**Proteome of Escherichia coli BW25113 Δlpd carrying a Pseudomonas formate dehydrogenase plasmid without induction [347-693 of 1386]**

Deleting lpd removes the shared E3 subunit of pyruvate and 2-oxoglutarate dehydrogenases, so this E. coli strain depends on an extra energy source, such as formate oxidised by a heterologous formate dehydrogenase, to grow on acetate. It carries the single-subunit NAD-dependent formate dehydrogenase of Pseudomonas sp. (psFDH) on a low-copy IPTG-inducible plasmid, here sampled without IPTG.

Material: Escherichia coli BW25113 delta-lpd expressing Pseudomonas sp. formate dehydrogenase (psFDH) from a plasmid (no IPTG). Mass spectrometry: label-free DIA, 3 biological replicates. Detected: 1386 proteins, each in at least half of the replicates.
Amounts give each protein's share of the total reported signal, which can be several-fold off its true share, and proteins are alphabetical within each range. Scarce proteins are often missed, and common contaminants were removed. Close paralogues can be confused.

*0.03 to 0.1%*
Gene	Protein
accC	Biotin carboxylase
accD	Acetyl-coenzyme A carboxylase carboxyl transferase subunit beta
acrA	Multidrug efflux pump subunit AcrA
alaC	Glutamate-pyruvate aminotransferase AlaC
argG	Argininosuccinate synthase
argS	Arginine--tRNA ligase
aroG	Phospho-2-dehydro-3-deoxyheptonate aldolase, Phe-sensitive
atpG	ATP synthase gamma chain
atpH	ATP synthase subunit delta
bamB	Outer membrane protein assembly factor BamB
bamC	Outer membrane protein assembly factor BamC
bcp	Putative peroxiredoxin bcp
bglA	6-phospho-beta-glucosidase BglA
btuE	Vitamin B12 transport periplasmic protein BtuE
can	Carbonic anhydrase 2
cbpA	Curved DNA-binding protein
clpA	ATP-dependent Clp protease ATP-binding subunit ClpA
clpP	ATP-dependent Clp protease proteolytic subunit
cpxR	Transcriptional regulatory protein CpxR
cydA	Cytochrome bd-I ubiquinol oxidase subunit 1
cyoA	Cytochrome bo(3) ubiquinol oxidase subunit 2
cyoB	Cytochrome bo(3) ubiquinol oxidase subunit 1
cysQ	3'(2'),5'-bisphosphate nucleotidase CysQ
dacA	D-alanyl-D-alanine carboxypeptidase DacA
dadA	D-amino acid dehydrogenase small subunit
dadX	Alanine racemase, catabolic
dapA	4-hydroxy-tetrahydrodipicolinate synthase
dcyD	D-cysteine desulfhydrase
degP	Periplasmic serine endoprotease DegP
degQ	Periplasmic pH-dependent serine endoprotease DegQ
deoA	Thymidine phosphorylase
der	
dksA	RNA polymerase-binding transcription factor DksA
dnaJ	Chaperone protein DnaJ
exbB	Biopolymer transport protein ExbB
fabD	Malonyl CoA-acyl carrier protein transacylase
fadA	3-ketoacyl-CoA thiolase
fadE	Acyl-coenzyme A dehydrogenase
fbp	Fructose-1,6-bisphosphatase class 1
fhuA	Ferrichrome-iron receptor
fklB	FKBP-type 22 kDa peptidyl-prolyl cis-trans isomerase
fldA	Flavodoxin-1
folE	GTP cyclohydrolase 1
ftsH	ATP-dependent zinc metalloprotease FtsH
ftsY	Signal recognition particle receptor FtsY
fumC	Fumarate hydratase class II
fur	Ferric uptake regulation protein
gadC	Probable glutamate/gamma-aminobutyrate antiporter
galM	Aldose 1-epimerase
gcvH	Glycine cleavage system H protein
glgP	Glycogen phosphorylase
glk	Glucokinase
glyQ	Glycine--tRNA ligase alpha subunit
grxC	Glutaredoxin-3
grxD	Glutaredoxin-4
gstB	Glutathione S-transferase GstB
hemC	Porphobilinogen deaminase
hemL	Glutamate-1-semialdehyde 2,1-aminomutase
hemX	Putative uroporphyrinogen-III C-methyltransferase
hflC	Modulator of FtsH protease HflC
hflK	Modulator of FtsH protease HflK
hinT	HIT-like protein HinT
hisD	Histidinol dehydrogenase
hldE	Bifunctional protein HldE
hpf	Ribosome hibernation promoting factor
infA	Translation initiation factor IF-1
ivy	Inhibitor of vertebrate lysozyme
kdgR	Transcriptional regulator KdgR
ldhA	D-lactate dehydrogenase
lpp	Major outer membrane lipoprotein Lpp
lptD	LPS-assembly protein LptD
lsrB	Autoinducer 2-binding protein LsrB
malE	Maltose-binding periplasmic protein
map	Methionine aminopeptidase
mdoH	Glucans biosynthesis glucosyltransferase H
metA	Homoserine O-succinyltransferase
metF	5,10-methylenetetrahydrofolate reductase
mfd	Transcription-repair-coupling factor
minE	Cell division topological specificity factor
mscS	Small-conductance mechanosensitive channel
msrA	Peptide methionine sulfoxide reductase MsrA
mtlA	PTS system mannitol-specific EIICBA component
mtlD	Mannitol-1-phosphate 5-dehydrogenase
nagB	Glucosamine-6-phosphate deaminase
nfuA	Fe/S biogenesis protein NfuA
nrdA	Ribonucleoside-diphosphate reductase 1 subunit alpha
nuoG	NADH-quinone oxidoreductase subunit G
ompR	Transcriptional regulatory protein OmpR
osmF	Putative osmoprotectant uptake system substrate-binding protein OsmF
panB	3-methyl-2-oxobutanoate hydroxymethyltransferase
pepP	Xaa-Pro aminopeptidase
pepQ	Xaa-Pro dipeptidase
pheA	P-protein
phnB	Protein PhnB
phoP	Transcriptional regulatory protein PhoP
plsB	Glycerol-3-phosphate acyltransferase
pmbA	Protein PmbA
pntA	NAD(P) transhydrogenase subunit alpha
ppk	Polyphosphate kinase
prfB	Peptide chain release factor 2
pspA	Phage shock protein A
pssA	CDP-diacylglycerol--serine O-phosphatidyltransferase
ptsG	PTS system glucose-specific EIICB component
purH	Bifunctional purine biosynthesis protein PurH
purT	Phosphoribosylglycinamide formyltransferase 2
pyrG	CTP synthase
qmcA	Protein QmcA
rhlB	ATP-dependent RNA helicase RhlB
ribE	6,7-dimethyl-8-ribityllumazine synthase
rmlA1	Glucose-1-phosphate thymidylyltransferase 1
rnb	Exoribonuclease 2
rnr	Ribonuclease R
rob	Right origin-binding protein
rodZ	Cytoskeleton protein RodZ
rpe	Ribulose-phosphate 3-epimerase
rpiA	Ribose-5-phosphate isomerase A
rplN	50S ribosomal protein L14
rplT	50S ribosomal protein L20
rplU	50S ribosomal protein L21
rplX	50S ribosomal protein L24
rpmB	50S ribosomal protein L28
rpmC	50S ribosomal protein L29
rpmD	50S ribosomal protein L30
rpoZ	DNA-directed RNA polymerase subunit omega
rpsL	30S ribosomal protein S12
rpsO	30S ribosomal protein S15
rpsQ	30S ribosomal protein S17
skp	Chaperone protein Skp
slt	Soluble lytic murein transglycosylase
speA	Biosynthetic arginine decarboxylase
speB	Agmatinase
ssb	Single-stranded DNA-binding protein
sufC	Probable ATP-dependent transporter SufC
thiC	Phosphomethylpyrimidine synthase
thiD	Hydroxymethylpyrimidine/phosphomethylpyrimidine kinase
topA	DNA topoisomerase 1
trpB	Tryptophan synthase beta chain
trpS	Tryptophan--tRNA ligase
trxB	Thioredoxin reductase
tsx	Nucleoside-specific channel-forming protein tsx
typA	GTP-binding protein TypA/BipA
tyrB	Aromatic-amino-acid aminotransferase
tyrS	Tyrosine--tRNA ligase
ugpB	sn-glycerol-3-phosphate-binding periplasmic protein UgpB
upp	Uracil phosphoribosyltransferase
ushA	Protein UshA
uvrA	UvrABC system protein A
yaeH	UPF0325 protein YaeH
yajC	UPF0092 membrane protein YajC
ybeZ	PhoH-like protein
ybiB	Uncharacterized protein YbiB
yccJ	Uncharacterized protein YccJ
yccU	Uncharacterized protein YccU
ycfD	50S ribosomal protein L16 arginine hydroxylase
ychN	Protein YchN
yciO	Uncharacterized protein YciO
ydcJ	Uncharacterized protein YdcJ
ydeI	Uncharacterized protein YdeI
ydgH	Protein YdgH
ydhF	Oxidoreductase YdhF
ydhR	Putative monooxygenase YdhR
ydjA	Putative NAD(P)H nitroreductase YdjA
yeaY	Uncharacterized lipoprotein YeaY
yedP	Putative mannosyl-3-phosphoglycerate phosphatase
yeeX	UPF0265 protein YeeX
yeeZ	Protein YeeZ
yegP	UPF0339 protein YegP
yfbU	UPF0304 protein YfbU
ygaM	Uncharacterized protein YgaM
yggX	Probable Fe(2+)-trafficking protein
yghA	Uncharacterized oxidoreductase YghA
yghU	Disulfide-bond oxidoreductase YghU
ygiN	Probable quinol monooxygenase YgiN
yicC	UPF0701 protein YicC
yidC	Membrane protein insertase YidC
yieF	Uncharacterized protein YieF
yjgR	Uncharacterized protein YjgR
yniA	Uncharacterized protein YniA
yqjG	Glutathionyl-hydroquinone reductase YqjG
zapB	Cell division protein ZapB

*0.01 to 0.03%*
Symbol	Protein
accB	Biotin carboxyl carrier protein of acetyl-CoA carboxylase
aceK	Isocitrate dehydrogenase kinase/phosphatase
acrB	Multidrug efflux pump subunit AcrB
actP	Cation/acetate symporter ActP
apt	Adenine phosphoribosyltransferase
araF	L-arabinose-binding periplasmic protein
argD	Acetylornithine/succinyldiaminopimelate aminotransferase
aroK	Shikimate kinase 1
artJ	ABC transporter arginine-binding protein 1
astC	Succinylornithine transaminase
atpC	ATP synthase epsilon chain
bamD	Outer membrane protein assembly factor BamD
carA	Carbamoyl-phosphate synthase small chain
cdd	Cytidine deaminase
clpX	ATP-dependent Clp protease ATP-binding subunit ClpX
cmk	Cytidylate kinase
corA	Magnesium transport protein CorA
cpxP	Periplasmic protein CpxP
cra	Catabolite repressor/activator
creA	Protein CreA
csiD	Protein CsiD
cysE	Serine acetyltransferase
cysS	Cysteine--tRNA ligase
dcrB	Protein DcrB
def	Peptide deformylase
dhaK	PTS-dependent dihydroxyacetone kinase, dihydroxyacetone-binding subunit DhaK
dkgB	2,5-diketo-D-gluconic acid reductase B
dppD	Dipeptide transport ATP-binding protein DppD
dppF	Dipeptide transport ATP-binding protein DppF
efp	Elongation factor P
elbB	Enhancing lycopene biosynthesis protein 2
engB	Probable GTP-binding protein EngB
fabF	3-oxoacyl-[acyl-carrier-protein] synthase 2
fabZ	3-hydroxyacyl-[acyl-carrier-protein] dehydratase FabZ
fadD	Long-chain-fatty-acid--CoA ligase
fadI	3-ketoacyl-CoA thiolase
fadJ	Fatty acid oxidation complex subunit alpha
fic	Probable adenosine monophosphate-protein transferase fic
fmt	Methionyl-tRNA formyltransferase
folD	Bifunctional protein FolD
frdA	Fumarate reductase flavoprotein subunit
frdB	Fumarate reductase iron-sulfur subunit
fre	NAD(P)H-flavin reductase
frmA	S-(hydroxymethyl)glutathione dehydrogenase
gcd	Quinoprotein glucose dehydrogenase
glpK	Glycerol kinase
gnsB	Protein GnsB
gor	Glutathione reductase
gpmI	2,3-bisphosphoglycerate-independent phosphoglycerate mutase
gpsA	Glycerol-3-phosphate dehydrogenase
gshB	Glutathione synthetase
hemB	Delta-aminolevulinic acid dehydratase
hisC	Histidinol-phosphate aminotransferase
hisJ	Histidine-binding periplasmic protein
hslO	33 kDa chaperonin
hycE	Formate hydrogenlyase subunit 5
ilvB	Acetolactate synthase isozyme 1 large subunit
ilvH	Acetolactate synthase isozyme 3 small subunit
ilvI	Acetolactate synthase isozyme 3 large subunit
ilvN	Acetolactate synthase isozyme 1 small subunit
iscR	HTH-type transcriptional regulator IscR
kdsB	3-deoxy-manno-octulosonate cytidylyltransferase
ldcC	Lysine decarboxylase, constitutive
lepB	Signal peptidase I
ligA	DNA ligase
lolB	Outer-membrane lipoprotein LolB
lpoB	Penicillin-binding protein activator LpoB
lptB	Lipopolysaccharide export system ATP-binding protein LptB
lsrF	Uncharacterized aldolase LsrF
ltaE	Low specificity L-threonine aldolase
mak	Fructokinase
malP	Maltodextrin phosphorylase
manA	Mannose-6-phosphate isomerase
manZ	Mannose permease IID component
mdoD	Glucans biosynthesis protein D
metJ	Met repressor
mgsA	Methylglyoxal synthase
mipA	MltA-interacting protein
mlaA	Probable phospholipid-binding lipoprotein MlaA
moaE	Molybdopterin synthase catalytic subunit
mppA	Periplasmic murein peptide-binding protein
msrC	Free methionine-R-sulfoxide reductase
mtnN	5'-methylthioadenosine/S-adenosylhomocysteine nucleosidase
nadC	Nicotinate-nucleotide pyrophosphorylase [carboxylating]
narL	Nitrate/nitrite response regulator protein NarL
nfi	Endonuclease V
nuoB	NADH-quinone oxidoreductase subunit B
nuoF	NADH-quinone oxidoreductase subunit F
nusB	N utilization substance protein B
obgE	
orn	Oligoribonuclease
otsB	Trehalose-6-phosphate phosphatase
pdxJ	Pyridoxine 5'-phosphate synthase
pepT	Peptidase T
pntB	NAD(P) transhydrogenase subunit beta
potA	Spermidine/putrescine import ATP-binding protein PotA
ppiA	Peptidyl-prolyl cis-trans isomerase A
prfC	Peptide chain release factor 3
psd	Phosphatidylserine decarboxylase proenzyme
purM	Phosphoribosylformylglycinamidine cyclo-ligase
purU	Formyltetrahydrofolate deformylase
pyrH	Uridylate kinase
rapA	RNA polymerase-associated protein RapA
ribC	Riboflavin synthase
rnk	Regulator of nucleoside diphosphate kinase
rpmE	50S ribosomal protein L31
rpsT	30S ribosomal protein S20
rpsU	30S ribosomal protein S21
rseB	Sigma-E factor regulatory protein RseB
rsmH	Ribosomal RNA small subunit methyltransferase H
secB	Protein-export protein SecB
secD	Protein translocase subunit SecD
selD	Selenide, water dikinase
slyA	Transcriptional regulator SlyA
spy	Spheroplast protein Y
srmB	ATP-dependent RNA helicase SrmB
stpA	DNA-binding protein StpA
tas	Protein tas
thiB	Thiamine-binding periplasmic protein
thiE	Thiamine-phosphate synthase
tldD	Protein TldD
trpA	Tryptophan synthase alpha chain
trpC	Tryptophan biosynthesis protein TrpCF
trpE	Anthranilate synthase component 1
ubiD	3-octaprenyl-4-hydroxybenzoate carboxy-lyase
ubiF	2-octaprenyl-3-methyl-6-methoxy-1,4-benzoquinol hydroxylase
ucpA	Oxidoreductase UcpA
uxuA	Mannonate dehydratase
wbbI	Beta-1,6-galactofuranosyltransferase WbbI
wzzB	Chain length determinant protein
xseB	Exodeoxyribonuclease 7 small subunit
yaiA	Uncharacterized protein YaiA
yajG	Uncharacterized lipoprotein YajG
ybaA	Uncharacterized protein YbaA
ybbN	Uncharacterized protein YbbN
ybdR	Uncharacterized zinc-type alcohol dehydrogenase-like protein YbdR
ybgI	Putative GTP cyclohydrolase 1 type 2
ybhC	Putative acyl-CoA thioester hydrolase YbhC
ybiC	Uncharacterized oxidoreductase YbiC
ycaR	UPF0434 protein YcaR
yceF	Maf-like protein YceF
ycfP	UPF0227 protein YcfP
yciF	Protein YciF
ydcF	Protein YdcF
yedD	Uncharacterized lipoprotein YedD
yejK	Nucleoid-associated protein YejK
yfbT	Sugar phosphatase YfbT
yfiF	Uncharacterized tRNA/rRNA methyltransferase YfiF
yfiQ	Uncharacterized protein YfiQ
ygdH	LOG family protein YgdH
yggL	Uncharacterized protein YggL
yhbJ	UPF0042 nucleotide-binding protein YhbJ
yhbO	Protein YhbO
yhiI	Uncharacterized protein YhiI
yibF	Uncharacterized GST-like protein YibF
yifE	UPF0438 protein YifE
yiiM	Protein YiiM
yjbR	Uncharacterized protein YjbR
yjdC	HTH-type transcriptional regulator YjdC
yjgA	UPF0307 protein YjgA
yoaB	RutC family protein YoaB
yodD	Uncharacterized protein YodD
yqiC	Uncharacterized protein YqiC
yraP	Uncharacterized protein YraP
ysgA	Putative carboxymethylenebutenolidase
ytfJ	Uncharacterized protein YtfJ
zipA	Cell division protein ZipA